**Synechocystis sp. PCC 6803 aqpZ deletion versus wild type after two days of photomixotrophic growth on glucose**

AqpZ is the only aquaporin in Synechocystis sp. PCC 6803 and lets water cross the plasma membrane. Wild-type cells of the glucose-tolerant strain and aqpZ deletion cells were grown for two days in BG11 medium containing 5 mM glucose. Metabolites were then extracted from whole cells and measured by GC-TOF-MS. Under these conditions the mutant swells, divides abnormally and accumulates glycogen.

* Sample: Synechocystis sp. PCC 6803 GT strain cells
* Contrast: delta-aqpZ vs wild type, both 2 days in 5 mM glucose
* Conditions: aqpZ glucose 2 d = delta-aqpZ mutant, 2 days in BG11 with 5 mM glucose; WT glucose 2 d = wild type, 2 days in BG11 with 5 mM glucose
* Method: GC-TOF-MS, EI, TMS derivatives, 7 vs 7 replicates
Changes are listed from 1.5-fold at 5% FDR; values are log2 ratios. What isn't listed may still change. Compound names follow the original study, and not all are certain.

Of 66 compounds tested, 3 were higher and none lower in “aqpZ glucose 2 d” than in “WT glucose 2 d”.

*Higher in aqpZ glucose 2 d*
* Alanine	+2.7, 7/7 agree
* Glucose 6-phosphate	+2.6, 7/7 agree
* 2-Oxoglutaric acid	+1.3, 7/7 agree

Glucose 6-phosphate accumulates in the mutant, which fits the reported slowdown of the pentose phosphate pathway and the diversion of glucose into glycogen. Alanine and 2-oxoglutaric acid are also higher.